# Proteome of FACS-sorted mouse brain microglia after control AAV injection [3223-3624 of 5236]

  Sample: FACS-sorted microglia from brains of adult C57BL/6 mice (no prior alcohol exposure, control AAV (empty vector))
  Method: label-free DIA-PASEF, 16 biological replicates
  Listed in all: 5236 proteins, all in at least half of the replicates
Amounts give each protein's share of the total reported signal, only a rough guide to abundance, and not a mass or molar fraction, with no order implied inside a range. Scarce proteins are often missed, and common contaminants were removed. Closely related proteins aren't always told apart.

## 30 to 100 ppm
  Aaas, Aladin
  Abcb7, Iron-sulfur clusters transporter ABCB7, mitochondrial
  Abcd1, ATP-binding cassette sub-family D member 1
  Abcf2, ATP-binding cassette sub-family F member 2
  Abcf3, ATP-binding cassette sub-family F member 3
  Acot7, Cytosolic acyl coenzyme A thioester hydrolase
  Acsl4, Long-chain-fatty-acid--CoA ligase 4
  Acsl6, Long-chain-fatty-acid--CoA ligase 6
  Ado, 2-aminoethanethiol dioxygenase
  Agpat1, 1-acyl-sn-glycerol-3-phosphate acyltransferase alpha
  Ahcyl2, Putative adenosylhomocysteinase 3
  Alad, Delta-aminolevulinic acid dehydratase
  Aldh3b1, Aldehyde dehydrogenase family 3 member B1
  Anapc5, Anaphase-promoting complex subunit 5
  Angel2, Protein angel homolog 2
  Anks1a, Ankyrin repeat and SAM domain-containing protein 1A
  Ap3d1, AP-3 complex subunit delta-1
  Apool, MICOS complex subunit Mic27
  Appl2, DCC-interacting protein 13-beta
  Arhgap12, Rho GTPase-activating protein 12
  Armt1, Damage-control phosphatase ARMT1
  Asf1a, Histone chaperone ASF1A
  Aspscr1, Tether containing UBX domain for GLUT4
  Atp6v0a2, V-type proton ATPase 116 kDa subunit a 2
  Atxn2, Ataxin-2
  Atxn3, Ataxin-3
  Bach1, Transcription regulator protein BACH1
  Bag5, BAG family molecular chaperone regulator 5
  Bcas1, Breast carcinoma-amplified sequence 1 homolog
  Bccip, BRCA2 and CDKN1A-interacting protein
  Bcl10, B-cell lymphoma/leukemia 10
  Bcl7c, B-cell CLL/lymphoma 7 protein family member C
  Bcl9l, B-cell CLL/lymphoma 9-like protein
  Bicral, BRD4-interacting chromatin-remodeling complex-associated protein-like
  Brd2, Bromodomain-containing protein 2
  Btaf1, B-TFIID TATA-box binding protein associated factor 1
  Bzw2, eIF5-mimic protein 1
  C030006K11Rik, RIKEN cDNA C030006K11 gene
  Capn1, Calpain-1 catalytic subunit
  Cebpb, CCAAT/enhancer-binding protein beta
  Churc1, Protein Churchill
  Ciao3, Cytosolic iron-sulfur assembly component 3
  Clp1, Polyribonucleotide 5'-hydroxyl-kinase Clp1
  Cntrl, Centriolin
  Cog3, Conserved oligomeric Golgi complex subunit 3
  Commd1, COMM domain-containing protein 1
  Coq7, NADPH-dependent 3-demethoxyubiquinone 3-hydroxylase, mitochondrial
  Cpt1a, Carnitine O-palmitoyltransferase 1, liver isoform
  Cradd, Death domain-containing protein CRADD
  Csnk2a2, Casein kinase II subunit alpha'
  Cul4b, Cullin-4B
  Dctn4, Dynactin subunit 4
  Dctn6, Dynactin subunit 6
  Dhx38, Pre-mRNA-splicing factor ATP-dependent RNA helicase PRP16
  Dlg1, Disks large homolog 1
  Dmac2l, ATP synthase subunit s, mitochondrial
  Dnajb12, DnaJ homolog subfamily B member 12
  Dnajc11, DnaJ homolog subfamily C member 11
  Dnm1, Dynamin-1
  Dpysl4, Dihydropyrimidinase-related protein 4
  Dtymk, Thymidylate kinase
  E2f4, Transcription factor E2F4
  Ecpas, Proteasome adapter and scaffold protein ECM29
  Efl1, Elongation factor-like GTPase 1
  Elf2, ETS-related transcription factor Elf-2
  Emc4, ER membrane protein complex subunit 4
  Eml3, Echinoderm microtubule-associated protein-like 3
  Enpp5, Ectonucleotide pyrophosphatase/phosphodiesterase family member 5
  Epsti1, Epithelial-stromal interaction protein 1
  Esyt2, Extended synaptotagmin-2
  Exoc5, Exocyst complex component 5
  Exosc3, Exosome complex component RRP40
  Extl3, Exostosin-like 3
  Fam234a, Protein FAM234A
  Fdps, Farnesyl pyrophosphate synthase
  Flii, Protein flightless-1 homolog
  Fmr1, Fragile X messenger ribonucleoprotein 1
  Gab2, GRB2-associated-binding protein 2
  Gabpb1, GA-binding protein subunit beta-1
  Gal3st4, Galactose-3-O-sulfotransferase 4
  Gbe1, 1,4-alpha-glucan-branching enzyme
  Gfer, FAD-linked sulfhydryl oxidase ALR
  Gfm1, Elongation factor G, mitochondrial
  Ggps1, Geranylgeranyl pyrophosphate synthase
  Gid8, Glucose-induced degradation protein 8 homolog
  Git1, ARF GTPase-activating protein GIT1
  Gm49416, Predicted gene, 49416
  Gm56451, Predicted gene, 56451
  Gmds, GDP-mannose 4,6 dehydratase
  Gphn, Gephyrin
  Gsk3b, Glycogen synthase kinase-3 beta
  Gsta4, Glutathione S-transferase A4
  Gtf2h2, General transcription factor IIH subunit 2
  H1-1, Histone H1.1
  Hmgn3, High mobility group nucleosome-binding domain-containing protein 3
  Inppl1, Phosphatidylinositol 3,4,5-trisphosphate 5-phosphatase 2
  Ints1, Integrator complex subunit 1
  Isoc2a, Isochorismatase domain-containing protein 2A
  Ivns1abp, Influenza virus NS1A-binding protein homolog
  Jund, Transcription factor JunD
  Kat7, Histone acetyltransferase KAT7
  Kif1c, Kinesin-like protein KIF1C
  Lamb2, Laminin subunit beta-2
  Mad2l1bp, MAD2L1-binding protein
  Maf, Transcription factor Maf
  Map2k4, Dual specificity mitogen-activated protein kinase kinase 4
  Mapk9, Mitogen-activated protein kinase 9
  Mbip, MAP3K12-binding inhibitory protein 1
  Mcm3, DNA replication licensing factor MCM3
  Mcm3ap, Germinal-center associated nuclear protein
  Mdc1, Mediator of DNA damage checkpoint protein 1
  Med17, Mediator of RNA polymerase II transcription subunit 17
  Med18, Mediator of RNA polymerase II transcription subunit 18
  Med4, Mediator of RNA polymerase II transcription subunit 4
  Mios, GATOR2 complex protein MIOS
  Mnat1, CDK-activating kinase assembly factor MAT1
  Mnt, Max-binding protein MNT
  Mpc2, Mitochondrial pyruvate carrier 2
  Mpp1, 55 kDa erythrocyte membrane protein
  Mras, Ras-related protein M-Ras
  Mrpl11, Large ribosomal subunit protein uL11m
  Mrpl14, Large ribosomal subunit protein uL14m
  Mrpl17, Large ribosomal subunit protein bL17m
  Mrpl28, Large ribosomal subunit protein bL28m
  Mrpl45, Large ribosomal subunit protein mL45
  Mrpl50, Large ribosomal subunit protein mL50
  Mrpl9, Large ribosomal subunit protein bL9m
  Msh2, DNA mismatch repair protein Msh2
  Msl1, Male-specific lethal 1 homolog
  Mta1, Metastasis-associated protein MTA1
  Mtres1, Mitochondrial transcription rescue factor 1
  Myd88, Myeloid differentiation primary response protein MyD88
  Myh11, Myosin-11
  Myo1b, Unconventional myosin-Ib
  Myo9b, Unconventional myosin-IXb
  Napb, Beta-soluble NSF attachment protein
  Natd1, Protein NATD1
  Ncan, Neurocan core protein
  Ncoa6, Nuclear receptor coactivator 6
  Ndufaf2, NADH dehydrogenase [ubiquinone] 1 alpha subcomplex assembly factor 2
  Ndufb1, NADH dehydrogenase [ubiquinone] 1 beta subcomplex subunit 1
  Ndufb2, NADH dehydrogenase [ubiquinone] 1 beta subcomplex subunit 2, mitochondrial
  Neu1, Sialidase-1
  Neu4, Sialidase-4
  Niban2, Protein Niban 2
  Nkap, NF-kappa-B-activating protein
  Nln, Neurolysin, mitochondrial
  Nubp2, Cytosolic Fe-S cluster assembly factor NUBP2
  Nubpl, Iron-sulfur cluster transfer protein NUBPL
  Nudt9, ADP-ribose pyrophosphatase, mitochondrial
  Nup42, Nucleoporin NUP42
  Oga, Protein O-GlcNAcase
  Os9, Protein OS-9
  Osbp, Oxysterol-binding protein 1
  P2ry13, P2Y purinoceptor 13
  Palm, Paralemmin-1
  Pcyox1l, Prenylcysteine oxidase 1-like
  Phc3, Polyhomeotic-like protein 3
  Phf23, PHD finger protein 23
  Phyhipl, Phytanoyl-CoA hydroxylase-interacting protein-like
  Plekha2, Pleckstrin homology domain-containing family A member 2
  Plin3, Perilipin-3
  Pnpt1, Polyribonucleotide nucleotidyltransferase 1, mitochondrial
  Pofut1, GDP-fucose protein O-fucosyltransferase 1
  Ppil2, RING-type E3 ubiquitin-protein ligase PPIL2
  Ppp1r12c, Protein phosphatase 1 regulatory subunit 12C
  Ppp3cb, Serine/threonine-protein phosphatase 2B catalytic subunit beta isoform
  Prkca, Protein kinase C alpha type
  Prodh, Proline dehydrogenase 1, mitochondrial
  Prr12, Proline-rich protein 12
  Ptges2, Prostaglandin E synthase 2
  Ptprz1, Receptor-type tyrosine-protein phosphatase zeta
  Q8C5K5, Uncharacterized protein CXorf38 homolog
  Rab24, Ras-related protein Rab-24
  Rab39a, Ras-related protein Rab-39A
  Rab3gap2, Rab3 GTPase-activating protein non-catalytic subunit
  Rab43, Ras-related protein Rab-43
  Rb1cc1, RB1-inducible coiled-coil protein 1
  Rere, Arginine-glutamic acid dipeptide repeats protein
  Rexo4, RNA exonuclease 4
  Rfc4, Replication factor C subunit 4
  Rfk, Riboflavin kinase
  Rif1, Telomere-associated protein RIF1
  Rnf113a2, Ring finger protein 113A2
  Rnf214, RING finger protein 214
  Rpl36, Large ribosomal subunit protein eL36
  S100b, Protein S100-B
  Sash3, SAM and SH3 domain-containing protein 3
  Selenoh, Selenoprotein H
  Septin9, Septin-9
  Serpinb6, Serpin B6
  Setd1a, Histone-lysine N-methyltransferase SETD1A
  Slain2, SLAIN motif-containing protein 2
  Slc25a13, Electrogenic aspartate/glutamate antiporter SLC25A13, mitochondrial
  Slc27a4, Long-chain fatty acid transport protein 4
  Slc37a2, Glucose-6-phosphate exchanger SLC37A2
  Slc38a10, Solute carrier family 38 member 10
  Snn, Stannin
  Snrpc, U1 small nuclear ribonucleoprotein C
  Spty2d1, Protein SPT2 homolog
  Strip1, Striatin-interacting protein 1
  Stx1a, Syntaxin-1A
  Stx5, Syntaxin-5
  Stxbp2, Syntaxin-binding protein 2
  Stxbp3, Syntaxin-binding protein 3
  Sult1a1, Sulfotransferase 1A1
  Surf6, Surfeit locus protein 6
  Synrg, Synergin gamma
  Taco1, Translational activator of cytochrome c oxidase 1
  Tbpl2, TATA box-binding protein-like 2
  Tcf4, Transcription factor 4
  Thnsl1, Threonine synthase-like 1
  Tia1, Cytotoxic granule associated RNA binding protein TIA1
  Tle5, TLE family member 5
  Tlr2, Toll-like receptor 2
  Tmem106b, Transmembrane protein 106B
  Tmem65, Transmembrane protein 65
  Tom1l2, TOM1-like protein 2
  Tor1a, Torsin-1A
  Tor4a, Torsin-4A
  Trappc5, Trafficking protein particle complex subunit 5
  Trappc8, Trafficking protein particle complex 8
  Trim2, Tripartite motif-containing protein 2
  Trim24, Transcription intermediary factor 1-alpha
  Trmt61a, tRNA (adenine(58)-N(1))-methyltransferase catalytic subunit TRMT61A
  Tsc22d4, TSC22 domain family protein 4
  Tsfm, Elongation factor Ts, mitochondrial
  Ttll12, Tubulin--tyrosine ligase-like protein 12
  Ube2q1, Ubiquitin-conjugating enzyme E2 Q1
  Ube3a, Ubiquitin-protein ligase E3A
  Ubp1, Upstream-binding protein 1
  Ubxn6, UBX domain-containing protein 6
  Usp19, Ubiquitin carboxyl-terminal hydrolase 19
  Vamp7, Vesicle-associated membrane protein 7
  Vcan, Versican core protein
  Vps13d, Vacuolar protein sorting 13D
  Vps28, Vacuolar protein sorting-associated protein 28 homolog
  Vps39, Vam6/Vps39-like protein
  Vps4a, Vacuolar protein sorting-associated protein 4A
  Vps51, Vacuolar protein sorting-associated protein 51 homolog
  Vps53, Vacuolar protein sorting-associated protein 53 homolog
  Vrk3, Serine/threonine-protein kinase VRK3
  Washc3, WASH complex subunit 3
  Wdfy4, WD repeat- and FYVE domain-containing protein 4
  Wdr91, WD repeat-containing protein 91
  Xpnpep3, Xaa-Pro aminopeptidase 3
  Xpo7, Exportin-7
  Ythdc1, YTH domain-containing protein 1
  Zhx1, Zinc fingers and homeoboxes protein 1
  Znf787, Zinc finger protein 787
  Znfx1, NFX1-type zinc finger-containing protein 1

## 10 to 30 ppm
  1700017B05Rik, RIKEN cDNA 1700017B05 gene
  9930111J21Rik2, RIKEN cDNA 9930111J21 gene 2
  Aatf, Protein AATF
  Abcd3, ATP-binding cassette sub-family D member 3
  Abhd16a, Phosphatidylserine lipase ABHD16A
  Actr5, Actin-related protein 5
  Adam10, Disintegrin and metalloproteinase domain-containing protein 10
  Adpgk, ADP-dependent glucokinase
  Aftph, Aftiphilin
  Ahnak, AHNAK nucleoprotein
  Alg13, UDP-N-acetylglucosamine transferase subunit ALG13
  Anapc1, Anaphase-promoting complex subunit 1
  Ankle2, Ankyrin repeat and LEM domain-containing protein 2
  Ano6, Anoctamin-6
  Arfgap3, ADP-ribosylation factor GTPase-activating protein 3
  Arhgap9, ArhGAP9
  Atf7ip, Activating transcription factor 7-interacting protein 1
  Atg5, Autophagy protein 5
  Atpaf1, ATP synthase mitochondrial F1 complex assembly factor 1
  Atxn1l, Ataxin-1-like
  Avl9, Late secretory pathway protein AVL9 homolog
  Bcas3, BCAS3 microtubule associated cell migration factor
  Bcl9, B-cell CLL/lymphoma 9 protein
  Bicra, BRD4-interacting chromatin-remodeling complex-associated protein
  Bud13, BUD13 homolog
  Cbln2, Cerebellin-2
  Ccdc134, Coiled-coil domain-containing protein 134
  Cdc42ep4, Cdc42 effector protein 4
  Cdk9, Cyclin-dependent kinase 9
  Cep43, Centrosomal protein 43
  Chd8, Chromodomain-helicase-DNA-binding protein 8
  Chp1, Calcineurin B homologous protein 1
  Cnpy4, Protein canopy homolog 4
  Coq6, Ubiquinone biosynthesis monooxygenase COQ6, mitochondrial
  Cpsf4, Cleavage and polyadenylation specificity factor subunit 4
  Csnk1a1, Casein kinase I isoform alpha
  Cwc25, Pre-mRNA-splicing factor CWC25 homolog
  Cwc27, Spliceosome-associated protein CWC27 homolog
  Cwf19l1, CWF19-like protein 1
  Dab2, Disabled homolog 2
  Dennd4a, DENN domain containing 4A
  Dis3l2, DIS3-like exonuclease 2
  Dnajb2, DnaJ homolog subfamily B member 2
  Dnajc17, DnaJ homolog subfamily C member 17
  Dpp8, Dipeptidyl peptidase 8
  Ercc1, DNA excision repair protein ERCC-1
  Exoc4, Exocyst complex component 4
  Fam120c, Constitutive coactivator of PPAR-gamma-like protein 2
  Fam20b, Glycosaminoglycan xylosylkinase
  Fam234b, Protein FAM234B
  Fam32a, Protein FAM32A
  Flot2, Flotillin-2
  Fmo5, Flavin-containing monooxygenase 5
  Gna15, Guanine nucleotide-binding protein subunit alpha-15
  Gpatch1, G patch domain-containing protein 1
  Grap, GRB2-related adapter protein
  Gtf3c1, General transcription factor 3C polypeptide 1
  Hras, GTPase HRas
  Ints3, Integrator complex subunit 3
  Itpr2, Inositol 1,4,5-trisphosphate-gated calcium channel ITPR2
  Jup, Junction plakoglobin
  Kdm3a, Lysine-specific demethylase 3A
  Kmt2d, Histone-lysine N-methyltransferase 2D
  Las1l, Ribosomal biogenesis protein LAS1L
  Lmf1, Lipase maturation factor 1
  Maz, Myc-associated zinc finger protein
  Mdm1, Nuclear protein MDM1
  Med1, Mediator of RNA polymerase II transcription subunit 1
  Med14, Mediator of RNA polymerase II transcription subunit 14
  Med15, Mediator of RNA polymerase II transcription subunit 15
  Mettl14, N(6)-adenosine-methyltransferase non-catalytic subunit METTL14
  Mib1, E3 ubiquitin-protein ligase MIB1
  Morf4l2, Mortality factor 4-like protein 2
  Mospd2, Motile sperm domain-containing protein 2
  Mrpl18, Large ribosomal subunit protein uL18m
  Mrpl24, Large ribosomal subunit protein uL24m
  Mrpl46, Large ribosomal subunit protein mL46
  Mrps27, Small ribosomal subunit protein mS27
  Mthfd2, Bifunctional methylenetetrahydrofolate dehydrogenase/cyclohydrolase, mitochondrial
  Mtmr6, Phosphatidylinositol-3,5-bisphosphate 3-phosphatase MTMR6
  Mtx1, Metaxin-1
  Naa30, N-alpha-acetyltransferase 30
  Naprt, Nicotinate phosphoribosyltransferase
  Nbn, Nibrin
  Nde1, Nuclear distribution protein nudE homolog 1
  Ndufa11, NADH dehydrogenase [ubiquinone] 1 alpha subcomplex subunit 11
  Nrbf2, Nuclear receptor-binding factor 2
  Nrbp1, Nuclear receptor-binding protein
  Ntm, Neurotrimin
  Nudt2, Bis(5'-nucleosyl)-tetraphosphatase [asymmetrical]
  Odr4, Protein odr-4 homolog
  Oplah, 5-oxoprolinase
  Oxsm, 3-oxoacyl-[acyl-carrier-protein] synthase, mitochondrial
  Pcp4, Calmodulin regulator protein PCP4
  Pfkm, ATP-dependent 6-phosphofructokinase, muscle type
  Phf6, PHD finger protein 6
  Pigk, GPI-anchor transamidase
  Pik3r5, Phosphoinositide 3-kinase regulatory subunit 5
  Plcg1, 1-phosphatidylinositol 4,5-bisphosphate phosphodiesterase gamma-1
  Plcl1, Inactive phospholipase C-like protein 1
  Ppp2r5a, Serine/threonine-protein phosphatase 2A 56 kDa regulatory subunit alpha isoform
  Prcp, Lysosomal Pro-X carboxypeptidase
  Prpsap1, Phosphoribosyl pyrophosphate synthase-associated protein 1
  Ptgr1, Prostaglandin reductase 1
  Pym1, Partner of Y14 and mago
  Q8VE95, UPF0598 protein C8orf82 homolog
  Q91WE4, UPF0729 protein C18orf32 homolog
  Rab29, Ras-related protein Rab-7L1
  Rab4a, Ras-related protein Rab-4A
  Rbpms, RNA-binding protein with multiple splicing
  Rps6kc1, Ribosomal protein S6 kinase delta-1
  Rraga, Ras-related GTP-binding protein A
  Sall2, Sal-like protein 2
  Sec14l2, SEC14-like protein 2
  Sec63, Translocation protein SEC63 homolog
  Seh1l, Nucleoporin SEH1
  Septin6, Septin-6
  Sh3pxd2a, SH3 and PX domain-containing protein 2A
  Ski, Ski oncogene
  Slc4a2, Anion exchange protein 2
  Snx4, Sorting nexin-4
  Spen, Msx2-interacting protein
  Spg21, Maspardin
  Srbd1, S1 RNA-binding domain-containing protein 1
  Tada1, Transcriptional adapter 1
  Taf7, Transcription initiation factor TFIID subunit 7
  Tbl2, Transducin beta-like protein 2
  Tgs1, Trimethylguanosine synthase
  Thnsl2, Threonine synthase-like 2
  Timm8b, Mitochondrial import inner membrane translocase subunit Tim8 B
  Tnpo3, Transportin-3
  Tnr, Tenascin-R
  Trim36, E3 ubiquitin-protein ligase Trim36
  Ttyh1, Protein tweety homolog 1
  Txlna, Alpha-taxilin
  Ubash3b, Ubiquitin-associated and SH3 domain-containing protein B
  Uckl1, Uridine-cytidine kinase-like 1
  Use1, Vesicle transport protein USE1
  Vps13c, Intermembrane lipid transfer protein VPS13C
  Vps52, Vacuolar protein sorting-associated protein 52 homolog
  Wbp4, WW domain-binding protein 4
  Wdr11, WD repeat-containing protein 11
  Wdr13, WD repeat-containing protein 13
  Wdr43, WD repeat-containing protein 43
  Wdr44, WD repeat-containing protein 44
  Xrcc4, DNA repair protein XRCC4
  Yes1, Tyrosine-protein kinase Yes
  Ypel5, Protein yippee-like 5
  Zbtb14, Zinc finger and BTB domain-containing protein 14
  Znf740, Zinc finger protein 740
  Zzz3, ZZ-type zinc finger-containing protein 3